Ogn – Mimecan, Mus musculus

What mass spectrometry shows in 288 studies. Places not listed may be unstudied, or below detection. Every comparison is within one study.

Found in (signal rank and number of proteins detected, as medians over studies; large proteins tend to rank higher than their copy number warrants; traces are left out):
aortic root: no. 20 of 2400 (1 study)
superior mesenteric artery: no. 32 of 2400 (1 study)
thoracic aorta: no. 44 of 4400 (2 studies, 24 to 64)
sciatic nerve: no. 50 of 5500 (6 studies, 27 to 76)
cornea (Mus musculus with Homo sapiens): no. 20 of 830 (1 study)
peripheral nerve: no. 38 of 2900 (1 study)
tendon: no. 36 of 2300 (3 studies, 13 to 87)
cornea: no. 28 of 1000 (2 studies, 21 to 34)
subcutaneous white adipose tissue: no. 71 of 6100 (3 studies, 29 to 320)
back skin dermis: no. 41 of 1900 (1 study)
aorta: no. 54 of 2800 (6 studies, 20 to 200)
gonadal adipose tissue: no. 99 of 6400 (1 study)
muscle-tendon junction: no. 86 of 3400 (1 study)
cecal submucosal edema: no. 72 of 2100 (1 study)
aortic arch: no. 72 of 1700 (3 studies, 65 to 450)
forepaw: no. 110 of 3500 (1 study)
paw skin: no. 170 of 6900 (2 studies, 150 to 180)
carotid artery: no. 35 of 300 (1 study)
ear dermis: no. 91 of 2000 (1 study)
skin: no. 110 of 2600 (4 studies, 14 to 790)
large intestine: no. 190 of 7300 (1 study)
adipose tissue: no. 200 of 6500 (1 study)
small mesenteric artery: no. 94 of 1100 (1 study)
dorsal root ganglion: no. 260 of 7900 (3 studies, 130 to 2400)
back skin: no. 240 of 3600 (1 study)
cerebrospinal fluid: no. 130 of 900 (8 studies, middle half 110 to 140)
periodontal ligament: no. 94 of 500 (1 study)
soleus muscle: no. 270 of 3500 (8 studies, middle half 190 to 310)
circle of Willis: no. 300 of 4000 (1 study)
muscle: no. 290 of 3500 (2 studies, 250 to 340)
rectus femoris muscle: no. 270 of 2700 (1 study)
subcutaneous adipose tissue: no. 450 of 6200 (2 studies, 70 to 830)
extensor digitorum longus muscle: no. 350 of 3400 (2 studies, 300 to 400)
cochlea: no. 220 of 1300 (1 study)
intestinal crypts: no. 390 of 4100 (1 study)
skeletal muscle: no. 360 of 3200 (17 studies, middle half 260 to 500)
lung: no. 450 of 5000 (21 studies, middle half 240 to 800)
visceral adipose tissue: no. 510 of 6300 (2 studies, 110 to 910)
seminal vesicle: no. 150 of 560 (1 study)
cecum: no. 430 of 4200 (1 study)
gastrocnemius muscle: no. 320 of 2300 (8 studies, middle half 280 to 440)
tibialis anterior muscle: no. 300 of 1900 (4 studies, 280 to 340)
flexor digitorum brevis muscle: no. 280 of 1700 (1 study)
stomach: no. 590 of 7700 (3 studies, 120 to 750)
mammary xenograft tumor (Homo sapiens with Mus musculus): no. 640 of 8100 (1 study)
prostate: no. 400 of 3100 (2 studies, 370 to 440)
diaphragm: no. 580 of 6100 (1 study)
quadriceps muscle: no. 440 of 3100 (3 studies, 59 to 850)
jejunum: no. 660 of 5400 (3 studies, 460 to 1400)
colon: no. 520 of 3300 (12 studies, middle half 340 to 740)
ovary: no. 800 of 6900 (2 studies, 610 to 1000)
triceps brachii muscle: no. 460 of 2000 (1 study)
epididymal white adipose tissue: no. 750 of 4800 (5 studies, 200 to 1000)
urine: no. 390 of 1300 (2 studies, 98 to 690)
brown adipose tissue: no. 680 of 3800 (12 studies, middle half 510 to 950)
right atrium: no. 830 of 5500 (2 studies, 380 to 1300)
intestine: no. 980 of 7600 (3 studies, 930 to 1300)
ascites: no. 500 of 1500 (2 studies, 490 to 510)
gonadal white adipose tissue: no. 460 of 1000 (1 study)
orthotopic ovarian tumor: no. 440 of 930 (1 study)
distal colon: no. 1100 of 6000 (1 study)
spinal cord: no. 850 of 3500 (3 studies, 530 to 2200)
ileum (Mus musculus with Schistosoma mansoni): no. 490 of 1100 (1 study)
middle cerebral artery: no. 500 of 1100 (1 study)
sublingual gland: no. 970 of 3900 (1 study)
right ventricle: no. 1100 of 4800 (4 studies, 790 to 1700)
proximal colon: no. 1200 of 5900 (1 study)
heart left ventricle: no. 940 of 3200 (6 studies, 500 to 2500)
blood plasma: no. 630 of 1400 (3 studies, 340 to 980)
thymus: no. 1500 of 7900 (2 studies, 920 to 2100)
pancreas: no. 1500 of 7400 (2 studies, 1300 to 1700)
left atrium: no. 1300 of 5300 (2 studies, 580 to 2000)
skeletal muscle fibers: no. 630 of 1200 (2 studies, 350 to 910)
ileum: no. 720 of 1600 (3 studies, 610 to 1800)
calvaria: no. 1200 of 4600 (1 study)
heart: no. 1100 of 3700 (30 studies, middle half 750 to 1700)
submandibular gland: no. 1200 of 3900 (1 study)
lung fibroblasts: no. 1600 of 7100 (1 study)
blood myeloid cells: no. 1600 of 6000 (1 study)
left ventricle: no. 1400 of 4800 (5 studies, 1000 to 2300)
testis: no. 1600 of 5900 (7 studies, 890 to 2900)
small intestine: no. 1600 of 6000 (2 studies, 1000 to 2300)
cardiomyocytes: no. 1600 of 5500 (1 study)
nucleus pulposus: no. 1400 of 4300 (1 study)
colon (Mus musculus with Citrobacter rodentium): no. 1700 of 4700 (1 study)
gonadal white adipocytes: no. 2100 of 7600 (1 study)
synovial fluid: no. 1100 of 2000 (1 study)
EpH4 cells: no. 1100 of 1800 (1 study)
lung tumor: no. 1900 of 5000 (2 studies, 970 to 2800)
heart infarct border zone: no. 1600 of 2900 (1 study)
spleen: no. 2600 of 7800 (6 studies, 1400 to 4900)
neuroblastoma tumor: no. 2800 of 8200 (2 studies, 2000 to 3600)
T-cell blasts: no. 2300 of 4100 (1 study)
olfactory bulb: no. 1900 of 2800 (1 study)
kidney: no. 3100 of 6000 (13 studies, middle half 1700 to 3700)
fibroblasts: no. 3600 of 7900 (1 study)
colon epithelium (Mus musculus with Citrobacter rodentium): no. 3200 of 6300 (1 study)
cardiac outflow tract: no. 3300 of 6200 (1 study)
embryo head: no. 3800 of 7400 (1 study)
liver: no. 3400 of 6000 (27 studies, middle half 2500 to 4100)
C2C12 cells: no. 3700 of 7200 (1 study)
tenocytes: no. 3500 of 6200 (1 study)
embryonic fibroblasts: no. 4300 of 8300 (4 studies, 2500 to 5500)
γδT17 cells: no. 3900 of 6100 (1 study)
colon epithelial cells: no. 4400 of 7300 (2 studies, 3900 to 4800)
pelvis: no. 4100 of 6100 (1 study)

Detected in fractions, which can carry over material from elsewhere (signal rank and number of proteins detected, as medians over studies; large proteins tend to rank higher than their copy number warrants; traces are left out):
tail tendon, soluble fraction: no. 20 of 2600 (1 study)
tail tendon, high salt/SDS extract: no. 31 of 1100 (1 study)
embryonic fibroblasts, culture medium: no. 92 of 2300 (2 studies, 87 to 97)
skeletal muscle, insoluble fraction: no. 90 of 1800 (1 study)
blood serum, depleted of abundant proteins: no. 120 of 1700 (2 studies, 93 to 140)
dermal fibroblasts, extracellular matrix: no. 32 of 110 (1 study)
lung, nuclear extract: no. 300 of 7400 (1 study)
blood serum, VLDL: no. 110 of 960 (1 study)
3T3-J2 fibroblasts, culture medium: no. 130 of 1100 (1 study)
MC3T3-E1 osteoblasts, extracellular vesicles: no. 120 of 650 (1 study)
C2C12 myotubes, culture medium: no. 170 of 1200 (1 study)
blood serum, LDL: no. 110 of 400 (1 study)
astrocytes, culture medium: no. 350 of 3400 (1 study)
skeletal muscle, soluble fraction: no. 330 of 3100 (1 study)
lung, insoluble fraction: no. 270 of 2000 (1 study)
cultured cancer cell lines, extracellular vesicles: no. 240 of 1400 (1 study)
T-cell blasts, T-cell immunological synaptosomes: no. 380 of 3300 (1 study)
dental epithelium, nucleus: no. 300 of 2000 (1 study)
dermal fibroblasts, culture medium: no. 240 of 1200 (2 studies, 110 to 360)
fibroblasts, culture medium: no. 340 of 1900 (2 studies, 210 to 470)
skeletal muscle, myofibrillar fraction: no. 270 of 1100 (1 study)
B16-F1 cells, extracellular vesicles: no. 320 of 1500 (1 study)
heart left ventricle, soluble fraction: no. 670 of 5500 (1 study)
9091 pancreatic cancer cells, culture medium: no. 470 of 2700 (1 study)
T-cell blasts, exosomes: no. 510 of 3100 (1 study)
cortical cultures, culture medium: no. 550 of 2500 (1 study)
B16-F1R2 cells, extracellular vesicles: no. 440 of 1500 (1 study)
heart, decellularized extracellular matrix: no. 680 of 2600 (1 study)
lung, extracellular vesicles: no. 920 of 3600 (1 study)
kidney, nuclear extract: no. 1400 of 7200 (1 study)
heart, membranes: no. 1300 of 4900 (1 study)
gastrocnemius muscle, soluble fraction: no. 1200 of 4300 (1 study)
gonadal white adipocytes, culture medium: no. 1900 of 6900 (1 study)

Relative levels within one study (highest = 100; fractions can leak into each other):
right atrium 100, right ventricle 67, left atrium 50, left ventricle 32
tendon 100, muscle-tendon junction 31, skeletal muscle 6
kidney 100, liver 49, brain 27
subcutaneous white adipose tissue 100, gonadal adipose tissue 39, skeletal muscle 33, lung 32, down to bone marrow 1
sciatic nerve 100, paw skin 36, dorsal root ganglion 30, dorsal spinal cord 1

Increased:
trametinib plus nintedanib (3 days) vs untreated — secreted proteins in concentrated culture supernatant of mouse 9091 pancreatic cancer cells — 21× (n=3)
trametinib plus nintedanib (7 days) vs untreated — secreted proteins in concentrated culture supernatant of mouse 9091 pancreatic cancer cells — 49× (n=3)
day 15 vs day 13 — amniotic fluid of mouse fetuses — 1.8× (n=3)
day 17 vs day 11 — amniotic fluid of mouse fetuses — 24× (n=3)
4 weeks vs 1 week of age — brain of C57BL/6J mice — 2.9× (n=9)
Zbed6 knockout vs wild type — C2C12 mouse myoblast cells — 2.4×
Igf2 GGCT motif deletion vs wild type — C2C12 mouse myoblast cell lysates — 4.9×
C. rodentium-attached vs non-attached cells, wild-type infection at 6 dpi — EpCAM+ colonic epithelial cells sorted from distal colon of C57BL/6 mice — 5.4× (n=3)
C. rodentium-attached vs non-attached cells, CRM12 infection at 6 dpi — EpCAM+ colonic epithelial cells sorted from distal colon of C57BL/6 mice — 4.8× (n=3)
8 weeks high-fat diet vs 8 weeks regular chow — epididymal visceral white adipose tissue of mice — 2.6× (n=5)
4 weeks high-fat diet then 4 weeks chow vs 8 weeks regular chow — epididymal visceral white adipose tissue of mice — 1.8× (n=5)
Fbn1 G234D/G234D homozygous mutant vs wild type — secretome of cultured mouse dermal fibroblasts — 2× (n=3)
heterozygous Chchd10 mutant knock-in vs wild type — heart tissue of mice — 1.9× (n=4)
AAV wild-type Rbm20 vs PBS, in wild-type mice — hearts of mice — 1.7× (n=4)
Rbm20-R636Q homozygous (DCM) vs wild type, both given PBS — hearts of mice — 1.3× (n=4)
unilateral ureteral obstruction vs sham operation — kidney of adult mice — quantified only in UUO (n=5)
sepsis-associated acute kidney injury vs sepsis without kidney injury, both 24 h after LPS — kidney of adult male C57BL/6 mice — 2.9× (n=6)
liver-specific Uox knockout vs control — kidney of mice with hepatocyte-specific Uox deletion and control mice — 4.2× (n=6)
hepatocyte Tsc1 knockout with RagA GTP vs wild type — livers of adult female mice after 24 h fasting — 1.7× (n=4)
14-week-old vs 4-week-old females — sciatic nerve of C57BL/6J mice — 1.6× (n=3)
old vs young — back skin of mice — 2.2× (n=4)
corneal abrasion (18 h) vs basal, in Pax6+/+ mice — tears of adult female mice — quantified only in Female WT abraded (n=5)
corneal abrasion (18 h) vs basal, in Pax6+/- mutant mice — tears of adult female mice — quantified only in Female mutant abraded (n=5)
human aromatase overexpression (AROM+) vs wild type — testis of 11-month-old male mice — 8.9× (n=3)
proximal tubule megalin deletion vs Cre-negative control, before cardiac arrest and CPR — 24 h urine collections from adult LRP2(fl/fl);apoE-Cre mice — 17× (n=2)

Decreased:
angiotensin II infusion vs saline — aorta segments of adult male Apoe-/- mice — 2.4× (n=48)
angiotensin II infusion vs saline — aorta segments of adult male Ldlr-/- mice — 2.9× (n=48)
high-fat diet vs regular chow diet, 6 months — aorta of Ldlr-deficient mice — 1.5× (n=4)
unstable plaque vs healthy plaque-free artery — carotid artery and aortic vessel segments of ApoE-/- C57BL/6J mice on a high-fat diet after tandem stenosis surgery — 1.8× (n=8)
DSS colitis day 10 vs healthy — decellularized extracellular matrix of colon from mice — 3.3× (n=5)
Dmxl1 and Dmxl2 double knockout vs control sgRNA — conditioned Opti-MEM medium (secretome) of doxycycline-induced Cas9 mouse embryonic fibroblasts — 12× (n=5)
LPS (24 h) vs untreated — immortalized mouse macrophages (wild type) — 2.3× (n=3)
wild-type Citrobacter rodentium infection vs uninfected — intestinal epithelial cells isolated from the colon of mice — 2.3× (n=2)
Coxiella burnetii infection vs uninfected — extracellular vesicles from J774 mouse macrophage cultures — 1.6×
4 weeks vs 1 week of age — kidney of C57BL/6J mice — 1.6× (n=10)
LPS plus insulin vs saline control — lung of adult male C57BL/6 mice — 1.6× (n=3)
450 mOsm/l medium vs 350 mOsm/l control, both at 37 °C — quiescent primary lung fibroblasts from mice, grown to confluence in culture — 1.8× (n=2)
day 21 vs day 7 of osteogenic differentiation — matrix vesicles isolated from extracellular matrix of MC3T3-E1 mouse osteoblast cultures — 3.3× (n=3)
spared nerve injury vs sham surgery, 14 days after — sciatic nerve of 4-week-old male mice — 1.7× (n=6)
oim/oim vs wild type, C57BL/6J background — tail tendon of 18-week-old female C57BL/6J mice, high-salt and SDS extract fraction — 6.1× (n=3)

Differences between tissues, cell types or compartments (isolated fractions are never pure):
dorsal spinal cord vs dorsal root ganglia — Mus musculus — 29× lower (n=6)
kidney vs brain — Mus musculus — 3.6× higher (n=2)
kidney vs liver, ZT4 — Mus musculus nuclear extract — 5.6× higher (n=3)
kidney vs liver, ZT7 — Mus musculus nuclear extract — 5.5× higher (n=3)
left atrium vs left ventricle — heart tissue of mice — 1.6× higher (n=3)
liver vs brain — Mus musculus — 1.8× higher (n=2)
lung vs liver, ZT7 — Mus musculus nuclear extract — 81× higher (n=3)
lung vs liver, ZT10 — Mus musculus nuclear extract — 29× higher (n=3)
epithelial cell-enriched fraction vs whole jejunum tissue — Mus musculus — 8.8× lower (n=9)
TIS vs parental cell lysate — Mus musculus T-cell blasts — 32× higher (n=3)
exosomes vs parental cell lysate — Mus musculus T-cell blasts — 32× higher (n=3)
TIS vs parental cell lysate — Mus musculus T-cell blasts — 55× higher (n=3)
exosomes vs parental cell lysate — Mus musculus T-cell blasts — 10× higher (n=3)
tendon vs central muscle — soleus muscle of mice, dissected into parts — 16× higher (n=4)
tendon vs muscle-tendon junction — soleus muscle of mice, dissected into parts — 3.1× higher (n=4)